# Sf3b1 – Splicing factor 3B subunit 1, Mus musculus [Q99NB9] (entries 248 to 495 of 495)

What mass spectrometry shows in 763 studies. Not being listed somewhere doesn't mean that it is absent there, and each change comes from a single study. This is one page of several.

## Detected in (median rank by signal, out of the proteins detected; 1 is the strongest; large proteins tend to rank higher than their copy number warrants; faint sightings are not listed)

  thoracic aorta; no. 1600 of 7900 (1 study)
  sublingual gland; no. 1100 of 3900 (1 study)
  pulmonary artery smooth muscle cells; no. 860 of 2200 (1 study)
  cerebellum; no. 1200 of 4500 (10 studies, middle half 1100 to 1400)
  bone marrow-derived dendritic cells (Mus musculus with Murine coronavirus); no. 940 of 2600 (1 study)
  pancreas; no. 1600 of 7000 (3 studies, 900 to 1900)
  skin; no. 1000 of 2700 (3 studies, 850 to 1200)
  tendon; no. 1100 of 3000 (2 studies, 230 to 1900)
  1-cell embryo; no. 1000 of 2500 (1 study)
  heart left ventricle; no. 1300 of 4200 (3 studies, 620 to 2400)
  cerebral cortex; no. 1400 of 4500 (15 studies, middle half 880 to 1700)
  kidney cortex; no. 900 of 1800 (1 study)
  olfactory bulb; no. 1300 of 3600 (3 studies, 1100 to 1300)
  3T3-L1 adipocytes; no. 1200 of 3000 (1 study)
  gonadal white adipocytes; no. 1900 of 7600 (1 study)
  C2C12 myoblasts; no. 900 of 1700 (1 study)
  primary hepatocytes; no. 1500 of 4900 (2 studies, 1100 to 2000)
  morula; no. 1100 of 2400 (4 studies, 780 to 1700)
  colon secretory progenitor cells; no. 730 of 1100 (1 study)
  midbrain; no. 1600 of 5100 (1 study)
  striatum; no. 1700 of 5700 (7 studies, 910 to 3100)
  corpus callosum; no. 1600 of 5100 (2 studies, 1300 to 1900)
  visceral adipose tissue; no. 2100 of 8700 (1 study)
  hypothalamus; no. 1800 of 6200 (6 studies, 1600 to 3100)
  heart; no. 1500 of 4300 (22 studies, middle half 890 to 2000)
  cornea; no. 780 of 1100 (1 study)
  hippocampus; no. 1600 of 4800 (29 studies, middle half 1200 to 2000)
  sperm; no. 1700 of 4600 (2 studies, 1500 to 1800)
  8-cell embryo; no. 1500 of 3900 (2 studies, 1200 to 1900)
  epididymal white adipose tissue; no. 1800 of 5500 (4 studies, 1100 to 2500)
  right atrium; no. 1900 of 5500 (2 studies, 1700 to 2000)
  MII oocytes; no. 1800 of 5200 (2 studies, 1600 to 2100)
  aorta; no. 1700 of 4400 (3 studies, 1600 to 2400)
  kidney (Mus musculus with Mouse kidney parvovirus); no. 1200 of 2100 (1 study)
  cortico-hippocampal neurons; no. 1600 of 3800 (1 study)
  medial prefrontal cortex; no. 1300 of 2400 (1 study)
  sciatic nerve; no. 2100 of 6700 (4 studies, 840 to 3100)
  subcutaneous white adipose tissue; no. 2100 of 6100 (3 studies, 1900 to 3500)
  full-grown oocytes; no. 1600 of 3800 (2 studies, 1400 to 1800)
  intestinal crypts; no. 1600 of 3800 (2 studies, 620 to 2600)
  left atrium; no. 2000 of 5300 (2 studies, 1700 to 2200)
  frontal cortex; no. 2000 of 5400 (2 studies, 1600 to 2300)
  late 1-cell embryo; no. 2000 of 5200 (2 studies, 1700 to 2300)
  gonadal adipose tissue; no. 2200 of 6400 (1 study)
  cardiomyocytes; no. 2100 of 5800 (2 studies, 1700 to 2500)
  skeletal muscle; no. 1700 of 3800 (8 studies, middle half 1300 to 2100)
  monocytic MDSCs; no. 1200 of 1900 (1 study)
  oocytes; no. 1700 of 3700 (3 studies, 410 to 2000)
  cortex; no. 1800 of 4200 (3 studies, 490 to 3100)
  left ventricle; no. 2000 of 4900 (4 studies, 1800 to 2600)
  lens fiber cells; no. 1400 of 2400 (1 study)
  subcutaneous adipose tissue; no. 2300 of 6200 (2 studies, 2100 to 2600)
  circle of Willis; no. 1900 of 4000 (1 study)
  aortic arch; no. 1400 of 1900 (2 studies, 1200 to 1500)
  brown adipose tissue; no. 2100 of 4600 (9 studies, middle half 1700 to 2200)
  aortic root; no. 1500 of 2400 (1 study)
  right ventricle; no. 2200 of 4900 (3 studies, 1800 to 2400)
  late 2-cell embryo; no. 2300 of 5200 (2 studies, 2000 to 2600)
  soleus muscle; no. 2300 of 4900 (4 studies, 2000 to 2500)
  nucleus accumbens; no. 2400 of 5400 (1 study)
  superior mesenteric artery; no. 1600 of 2400 (1 study)
  ventral tegmental area; no. 1900 of 3200 (1 study)
  dentate gyrus; no. 2300 of 4700 (1 study)
  tibialis anterior muscle; no. 1600 of 2400 (2 studies, 1300 to 2000)
  saliva; no. 1800 of 2700 (1 study)
  oocytes and preimplantation embryos; no. 1700 of 2600 (1 study)
  muscle-tendon junction; no. 2000 of 3400 (1 study)
  heart infarct border zone; no. 1900 of 2900 (1 study)
  prostate; no. 1900 of 3100 (2 studies, 1900 to 2000)
  brainstem; no. 2500 of 5000 (2 studies, 1700 to 3200)
  GT1-7 cells; no. 2200 of 3700 (1 study)
  spinal cord; no. 2000 of 3300 (3 studies, 1900 to 2900)
  nucleus pulposus; no. 2400 of 4300 (1 study)
  cultured hippocampal neurons; no. 2500 of 4400 (1 study)
  quadriceps muscle; no. 2600 of 4200 (2 studies, 2100 to 3100)

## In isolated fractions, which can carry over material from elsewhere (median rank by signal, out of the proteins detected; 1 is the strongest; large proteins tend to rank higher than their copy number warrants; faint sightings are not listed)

  embryonic fibroblasts, chromatin gradient fraction 2; no. 6 of 1900 (1 study)
  liver, pericentric heterochromatin; no. 30 of 2100 (1 study)
  forebrain excitatory neurons, nucleus; no. 32 of 2100 (1 study)
  embryonic stem cells, nuclear extract; no. 40 of 3200 (2 studies, 28 to 53)
  early differentiated embryonic stem cells, chromatin; no. 50 of 4200 (1 study)
  C2C12 cells, nucleus; no. 66 of 5800 (1 study)
  liver, nucleus; no. 47 of 2800 (1 study)
  epiblast stem cells, chromatin; no. 72 of 4000 (1 study)
  brain, nucleus; no. 64 of 3100 (1 study)
  brain, pericentric heterochromatin; no. 80 of 2800 (1 study)
  splenic dendritic cells, plasma membrane; no. 73 of 1400 (1 study)
  embryonic stem cells, chromatin; no. 120 of 3400 (6 studies, 46 to 160)
  embryonic stem cells, nucleus; no. 140 of 4200 (3 studies, 70 to 210)
  pancreas, soluble fraction; no. 140 of 4000 (1 study)
  pluripotent stem cells, chromatin; no. 190 of 5600 (1 study)
  testis, 80S ribosomes; no. 93 of 1300 (1 study)
  SCLC cells, extracellular vesicles; no. 170 of 2300 (1 study)
  pachytene/diplotene/diakinesis spermatocytes, chromatin; no. 160 of 2000 (1 study)
  retina outer nuclear layer, outer nuclear layer; no. 200 of 3200 (1 study)
  J774 macrophages, light membranes; no. 250 of 3100 (1 study)
  MH-S cells, extracellular vesicles; no. 300 of 4300 (1 study)
  MIN6 cells, extracellular vesicles; no. 180 of 1100 (1 study)
  leptotene/zygotene spermatocytes, chromatin; no. 230 of 1700 (1 study)
  mesothelial cells, membranes; no. 430 of 6000 (1 study)
  bone marrow, cytoplasm; no. 480 of 7300 (1 study)
  neocortex, 80S ribosomes; no. 280 of 2200 (1 study)
  cortical cultures, culture medium (Mus musculus with Human alphaherpesvirus 1); no. 300 of 2600 (1 study)
  embryonic stem cells, cytosol; no. 350 of 3300 (1 study)
  embryonic stem cells, mitotic chromosomes; no. 370 of 3100 (1 study)
  cerebral cortex, synaptoneurosomes; no. 630 of 8600 (1 study)
  retina, membranes; no. 350 of 2600 (2 studies, 260 to 440)
  cortical cultures, culture medium; no. 350 of 2500 (1 study)
  small intestinal epithelial cells, membranes; no. 590 of 6400 (1 study)
  hepatic stellate cells, membranes; no. 460 of 3900 (1 study)
  bone marrow, membranes; no. 720 of 8500 (1 study)
  cytotoxic T cells, culture medium; no. 270 of 1000 (1 study)
  embryonic stem cells, acid-extracted histones; no. 310 of 1200 (1 study)
  pancreatic cancer cells, culture medium; no. 490 of 2800 (1 study)
  iKras PDAC cells, RNA-bound proteins (OOPS interface); no. 430 of 2200 (1 study)
  induced regulatory T cells, cell surface; no. 460 of 2400 (1 study)
  stem cells, chromatin; no. 640 of 4300 (1 study)
  MC38 cells, culture medium; no. 420 of 1800 (1 study)
  8661 pancreatic cancer cells, culture medium; no. 510 of 2600 (1 study)
  T-cell blasts, exosomes; no. 600 of 3500 (1 study)
  brain endothelial cells, extracellular vesicles; no. 740 of 4900 (1 study)
  spinal cord, insoluble fraction; no. 660 of 3800 (1 study)
  splenic dendritic cells, intracellular compartment; no. 410 of 1500 (1 study)
  intestinal organoids, mitochondria; no. 560 of 2700 (1 study)
  neocortex, polysomes; no. 530 of 2000 (1 study)
  iKras PDAC cells, OOPS organic phase; no. 620 of 2600 (1 study)
  bone marrow neutrophils, neutrophil extracellular traps; no. 840 of 4600 (1 study)
  bone marrow neutrophils, neutrophil extracellular traps (Mus musculus with SFTS virus); no. 800 of 4200 (1 study)
  mesothelial cells, cytosol; no. 830 of 4200 (1 study)
  bone marrow-derived dendritic cells, phagosomes; no. 610 of 2300 (1 study)
  primary hepatocytes, culture medium; no. 720 of 2900 (1 study)
  liver, nuclear extract; no. 1100 of 6500 (1 study)
  RAW264.7 cells, phagosomes; no. 730 of 2800 (1 study)
  hepatic stellate cells, cytosol; no. 820 of 3100 (1 study)
  small intestinal epithelial cells, cytosol; no. 1100 of 4900 (1 study)
  brown adipose tissue, mitochondria; no. 1100 of 4300 (1 study)
  liver, post-nuclear supernatant; no. 1100 of 3800 (1 study)
  kidney, nuclear extract; no. 1500 of 7200 (1 study)
  brain microvessels, microvascular fragments; no. 1700 of 9100 (1 study)
  gonadal white adipocytes, culture medium; no. 1500 of 6900 (1 study)
  cortical neuron soma, soma; no. 1400 of 5800 (1 study)
  brain, synaptoneurosomes; no. 1300 of 4300 (1 study)
  lung, nuclear extract; no. 1800 of 7400 (1 study)
  heart left ventricle, soluble fraction; no. 1600 of 5500 (1 study)
  C2C12 cells, cytoplasm; no. 1900 of 6900 (1 study)

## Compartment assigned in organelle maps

  nucleus; RAW264.7 cells
  nucleus, non-chromatin; E14TG2a cells

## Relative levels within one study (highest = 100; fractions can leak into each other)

  blastocyst 100, morula 23, metaphase II oocytes 4, 1-cell embryo 3, down to germinal vesicle oocytes 1
  spleen 100, thymus 83, lung 8, kidney 3
  blastocyst 100, morula 53, 8-cell embryo 43, MII oocytes 40, down to late 2-cell embryo 25
  microglia 100, cultured microglia 42, BV-2 cells 32
  spleen 100, bone marrow 94, small intestine 84, lung 69, down to heart 13
  paw skin 100, dorsal root ganglion 75, dorsal spinal cord 39, sciatic nerve 34
  fractions of neural stem cells: nucleus 100, whole 27, cytosol 25
  retina 100, rod photoreceptors 51, cone photoreceptors 31
  fractions of 4T1 cells: small extracellular vesicles 100, 2800 g pellet 75, large extracellular vesicles 57, blebbisomes 46, down to motile vesicles 8

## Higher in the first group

  secreted proteins in concentrated culture supernatant of mouse 9091 pancreatic cancer cells; trametinib plus nintedanib (3 days) vs untreated: 2.2x (n=3)
  secreted proteins in concentrated culture supernatant of mouse 9091 pancreatic cancer cells; trametinib plus nintedanib (7 days) vs untreated: 2.4x (n=3)
  blastocysts from C57BL/6J female x PWK/PhJ male mice, cultured in vitro from 8-cell embryos vs full-grown oocytes of C57BL/6J female mice; blastocyst vs full-grown oocyte: 18x (n=2)
  EpCAM+ colonic epithelial cells sorted from distal colon of C57BL/6 mice; wild-type C. rodentium-attached cells (6 dpi) vs uninfected: 1.3x (n=3)
  EpCAM+ colonic epithelial cells sorted from distal colon of C57BL/6 mice; CRM12 C. rodentium-attached cells (6 dpi) vs uninfected: 1.3x (n=3)
  gastrocnemius muscle of adult male mice; COX10 knockout vs wild type: 1.5x (n=3)
  kidney of adult mice; unilateral ureteral obstruction vs sham operation: 7.8x (n=5)
  extracted fraction of kidneys from mice; Pkd1nl/nl vs wild type: 3.5x (n=4)
  liver of C57BL/6N-background mice; Apc/Smad4 intestinal cancer cachexia vs wild-type littermates, females: 1.3x (n=2)
  oocyte-like cells (mini-oocytes) induced in culture from mouse embryonic stem cells vs fully grown oocytes collected from ovaries of mice; 4F mini-oocytes (day 21) vs in vivo fully grown oocytes: 2.6x (n=3)
  oocyte-like cells (mini-oocytes) induced in culture from mouse embryonic stem cells vs fully grown oocytes collected from ovaries of mice; 8F mini-oocytes (day 21) vs in vivo fully grown oocytes: 1.8x (n=3)
  mouse oocytes and pre-implantation embryos, zona pellucida removed; morula vs 8-cell embryo: 8.5x (n=2)
  primary hepatocytes isolated from liver of adult male C57BL/6NTac mice and 2D-cultured vs liver of adult male C57BL/6NTac mice; 24 h 2D culture of primary hepatocytes vs whole liver: 3x (n=8)

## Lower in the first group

  conditioned medium of lethally irradiated mouse 3T3-J2 fibroblast feeder cells; low-quality vs standard-quality feeder layer, medium at 6 h: 5.3x (n=3)
  conditioned medium of lethally irradiated mouse 3T3-J2 fibroblast feeder cells; low-quality vs standard-quality feeder layer, medium at 16 h: 3.2x (n=3)
  cytoplasmic fraction of bone marrow cells from INR leukemic mice co-cultured with bone marrow endothelial cells; Compound 27 Elovl1 inhibitor (5 days) vs vehicle: 1.6x (n=3)
  brain of C57BL/6J mice; 4 weeks vs 1 week of age: 1.6x (n=9)
  kidney of C57BL/6J mice; 4 weeks vs 1 week of age: 1.7x (n=10)
  cultured primary mouse mast cells; IgE and IL-4 vs untreated: 1.9x (n=4)
  cultured primary mouse mast cells; IgE, IL-4 and IL-33 vs untreated: 1.6x (n=4)
  matrix vesicles isolated from extracellular matrix of MC3T3-E1 mouse osteoblast cultures; day 21 vs day 7 of osteogenic differentiation: 1.5x (n=3)
  mouse NIH-3T3 fibroblasts; valinomycin vs vehicle: 2.1x (n=3)
  mouse NIH-3T3 fibroblasts; valinomycin with oleic acid vs valinomycin alone: 2.2x (n=3)
  oocytes isolated from mouse ovaries; postnatal day 5 vs day 2: 1.6x (n=6)
  oocytes isolated from mouse ovaries; postnatal day 15 vs day 10: 2.3x (n=6)

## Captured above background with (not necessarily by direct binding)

  alpha-TC1.6 mouse pancreatic alpha cells; SMNDC1 pull-down vs control pull-down: quantified only in SMNDC1 IP (n=2)
  beta-TC3 mouse pancreatic beta cells; SMNDC1 pull-down vs control pull-down: quantified only in SMNDC1 IP (n=2)
  RNA-bound peptides from brain cells of 12-week-old wild-type and R6/2 Huntington's disease model mice; UV cross-linked vs non-cross-linked, wild type: 4.4x (n=5)
  streptavidin pull-downs of biotinylated proteins from BV-2 mouse microglia expressing TurboID alone vs streptavidin pull-downs of biotinylated proteins from untransduced BV-2 mouse microglia; TurboID-expressing cells vs untransduced cells, both with biotin and PBS: 7.3x (n=3)
  anti-GFP pull-downs from mouse CAD cells; IRSp53-GFP pull-down vs GFP alone, both untreated: quantified only in IRSp53 untreated (n=5)
  anti-ID4 pull-downs from mouse Comma-Dβ mammary epithelial cells vs anti-IgG pull-downs from mouse Comma-Dβ mammary epithelial cells; ID4 pull-down vs IgG control: 2.6x (n=6)
  streptavidin pull-downs from mouse embryonic stem cells; mTurbo-RBM7 (10 min biotin) vs untagged cells (10 min biotin): 92x (n=3)
  anti-KLF5 and control IgG immunoprecipitations from mouse E14 embryonic stem cells; KLF5 antibody pull-down vs IgG control: 3.6x (n=3)
  anti-GR chromatin pull-downs from liver of mice on a high-fat diet vs anti-IgG chromatin pull-downs from liver of mice on a high-fat diet; GR ChIP vs IgG ChIP, high-fat diet: 3.9x (n=3)
  ChIP pull-downs of crosslinked chromatin from mouse liver; TRF2 ChIP vs IgG ChIP: 16x (n=4)
  RIME antibody pull-downs from mouse Neuro-2a cells; anti-ARGLU1 pull-down vs IgG, both dexamethasone-treated: 77x (n=2)
  streptavidin pull-downs of biotinylated proteins from S-phase synchronized mouse NIH3T3 cells; MCM2-TurboID pull-down vs control: 490x (n=2)
  streptavidin pull-downs of biotinylated proteins from S-phase synchronized mouse NIH3T3 cells; POLE3-TurboID pull-down vs control: 350x (n=2)
  streptavidin pull-downs of biotinylated proteins from S-phase synchronized mouse NIH3T3 cells; POLE4-TurboID pull-down vs control: 140x (n=2)
  immunoprecipitates from mouse olfactory bulb extract; anti-α1 IP vs anti-Gria2/3 control IP: 2x (n=4)
  anti-CHD1 pull-downs of crosslinked chromatin from mouse prostate adenocarcinoma epithelial cells vs anti-IgG pull-downs of crosslinked chromatin from mouse prostate adenocarcinoma epithelial cells; CHD1 antibody pull-down vs IgG control pull-down: 2.2x (n=2)
  anti-KLF5 and control IgG immunoprecipitations from mouse trophoblast stem cells; KLF5 antibody pull-down vs IgG control: 4.3x (n=3)

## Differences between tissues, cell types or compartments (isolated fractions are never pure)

  extracellular vesicles from mouse 4T1 breast cancer cells; MoVes vs small EVs: 11x lower (n=3)
  extracellular vesicles from mouse 4T1 breast cancer cells; MoVes vs large EVs: 7.9x lower (n=3)
  Mus musculus; brain capillary fraction vs whole brain lysate: 2.6x higher (n=4)
  Mus musculus; isolated brain endothelial cells vs full brain tissue: 4.2x higher (n=4)
  Mus musculus; cerebellum vs frontal cortex: 1.8x higher (n=8)
  Mus musculus nucleus; oligodendrocyte nuclei vs neuronal nuclei: 2.7x higher (n=4)
  Mus musculus; dentate gyrus granule cells vs CA pyramidal cells: 2.1x higher (n=2)
  Mus musculus; dorsal spinal cord vs dorsal root ganglia: 1.8x lower (n=6)
  fractions of E14 mouse embryonic stem cells; nuclear extract vs cytosolic fraction: 3.6x higher (n=2)
  Mus musculus nuclear extract; kidney vs liver, ZT7: 1.5x lower (n=3)
  heart tissue of mice; left atrium vs left ventricle: 1.6x higher (n=3)
  Mus musculus; liver vs brain: 1.5x higher (n=2)
  Mus musculus nuclear extract; lung vs liver, ZT7: 2.4x lower (n=3)
  mouse neural stem cells; nucleus vs whole cell input: 3.7x higher (n=4)
  mouse neural stem cells; nucleus vs cytosol: 4x higher (n=4)
  Mus musculus; outer nuclear layer vs photoreceptor segments, in control mice: 7.6x higher (n=6)
  Mus musculus T-cell blasts; TIS vs parental cell lysate: 14x lower (n=3)
  Mus musculus T-cell blasts; exosomes vs parental cell lysate: 2.1x lower (n=3)
  Mus musculus T-cell blasts; TIS vs parental cell lysate: 3.8x lower (n=3)

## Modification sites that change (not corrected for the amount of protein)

  S129 phosphorylation (Q99NB9): mouse Ba/F3 pro-B cells expressing JAK2; JAK2 V617F vs wild-type JAK2, both untreated: 1.9x lower (n=4)
  S129 phosphorylation (Q99NB9): mouse NIH3T3 cell clones stably expressing human Erk1; day 3 vs day 1 after plating, Erk1 R84H: 3.2x lower (n=3)
  S190 phosphorylation (Q99NB9): ULK1/ULK2 double knockout mouse embryonic fibroblasts; HBSS starvation (1 h) vs fed DMEM, in ULK1-re-expressing cells: 3.2x higher (n=5)
  S190 phosphorylation (Q99NB9): quiescent primary lung fibroblasts from mice, grown to confluence in culture; 32 °C vs 37 °C, both in 350 mOsm/l medium: 1.6x lower (n=2)
  S194 phosphorylation (Q99NB9): 3T3-L1 adipocytes differentiated in culture from fibroblasts; insulin stimulation vs no insulin, both untreated: 1.5x higher (n=4)
  S194 phosphorylation (Q99NB9): mouse Ba/F3 pro-B cells expressing JAK2 V617F; Ybx1 shRNA knockdown vs non-targeting shRNA: 1.7x lower (n=4)
  S194 phosphorylation (Q99NB9): quiescent primary lung fibroblasts from mice, grown to confluence in culture; 450 mOsm/l medium vs 350 mOsm/l control, both at 37 °C: 1.5x higher (n=2)
  S332 phosphorylation (Q99NB9): mouse 3T3-L1 adipocytes differentiated in culture; chronic insulin vs untreated, both insulin-stimulated: 2x lower (n=4)
  S332 phosphorylation (UID173072): mouse IB10 embryonic stem cells; 1 Gy X-rays vs unirradiated, 5 min after irradiation: 1.5x lower (n=6)
  T142 phosphorylation (Q99NB9): mouse Ba/F3 pro-B cells expressing JAK2; JAK2 V617F vs wild-type JAK2, both untreated: 2.2x lower (n=4)
  T142 phosphorylation (Q99NB9): quiescent primary lung fibroblasts from mice, grown to confluence in culture; 450 mOsm/l medium vs 350 mOsm/l control, both at 37 °C: 1.5x higher (n=2)
  T142 phosphorylation (Q99NB9): mouse NIH3T3 cell clones stably expressing human Erk1; day 3 vs day 1 after plating, Erk1 R84H: 3.2x lower (n=3)
  T142 phosphorylation (Q99NB9): mouse NIH3T3 cell clones stably expressing human Erk1; BVD-523 vs no inhibitor, Erk1 R84S, day 3: 2.5x lower (n=3)
  T203 phosphorylation (O75533): Erk1-knockout, Erk2-null mouse embryonic stem cells expressing analogue-sensitive Erk2 Q103A and inducible cRAF-ErT2; 4OHT induction of cRAF-ErT2 (2 h) vs non-induced, both with DMSO: 1.4x higher (n=3)
  T223 phosphorylation (Q99NB9): mouse Ba/F3 pro-B cells expressing JAK2; JAK2 V617F vs wild-type JAK2, both untreated: 2.5x lower (n=4)
  T223 phosphorylation (Q99NB9): mouse NIH3T3 cell clones stably expressing human Erk1; day 3 vs day 1 after plating, Erk1 R84H: 3.6x lower (n=3)
  T227 phosphorylation (Q99NB9): mouse Ba/F3 pro-B cells expressing JAK2; JAK2 V617F vs wild-type JAK2, both untreated: 2.5x lower (n=4)
  T227 phosphorylation (Q99NB9): mouse NIH3T3 cell clones stably expressing human Erk1; BVD-523 vs no inhibitor, wild-type Erk1, day 3: 4.7x lower (n=3)
  T244 phosphorylation (Q99NB9): mouse Ba/F3 pro-B cells expressing JAK2; JAK2 V617F vs wild-type JAK2, both untreated: 2.4x higher (n=4)
  T244 phosphorylation (Q99NB9): mouse Ba/F3 pro-B cells expressing JAK2; EPO vs untreated, wild-type JAK2: 1.9x higher (n=4)
  T248 phosphorylation (Q99NB9): mouse Ba/F3 pro-B cells expressing JAK2; JAK2 V617F vs wild-type JAK2, both untreated: quantified only in V617F untreated (n=4)
  T248 phosphorylation (Q99NB9): mouse Ba/F3 pro-B cells expressing JAK2; EPO vs untreated, wild-type JAK2: quantified only in WT EPO (n=4)
  T257 phosphorylation (Q99NB9): mouse Ba/F3 pro-B cells expressing JAK2; EPO vs untreated, wild-type JAK2: 2.1x higher (n=4)
  T261 phosphorylation (Q99NB9): mouse Ba/F3 pro-B cells expressing JAK2; EPO vs untreated, wild-type JAK2: 2.1x higher (n=4)
  T261 phosphorylation (Q99NB9): mouse Ba/F3 pro-B cells expressing JAK2; ruxolitinib and EPO vs EPO alone, wild-type JAK2: 1.7x lower (n=4)
  T278 phosphorylation (Q99NB9): cortex of 4-6 week-old mice; TrkC D240A;D242A knock-in vs wild type: 1.7x lower (n=4)
  T313 phosphorylation (Q99NB9): ULK1/ULK2 double knockout mouse embryonic fibroblasts; HBSS starvation (1 h) vs fed DMEM, in ULK1-re-expressing cells: 1.5x higher (n=5)
  T326 and/or T328 phosphorylation (Q99NB9): mouse 3T3-L1 adipocytes differentiated in culture; dexamethasone vs untreated, both insulin-stimulated: 1.6x lower (n=4)
  T326 and/or T328 phosphorylation (Q99NB9): mouse 3T3-L1 adipocytes differentiated in culture; dexamethasone vs untreated, both unstimulated: 1.7x lower (n=4)
  T354 phosphorylation (Q99NB9): ULK1/ULK2 double knockout mouse embryonic fibroblasts; HBSS starvation (1 h) vs fed DMEM, in ULK1-re-expressing cells: 1.6x lower (n=5)
  T434 and/or T436 phosphorylation (Q99NB9): mouse Ba/F3 pro-B cells expressing JAK2 V617F; Ybx1 shRNA knockdown vs non-targeting shRNA: 1.9x higher (n=4)
  T442 phosphorylation (Q99NB9): mouse Ba/F3 pro-B cells expressing JAK2 V617F; Ybx1 shRNA knockdown vs non-targeting shRNA: 1.8x higher (n=4)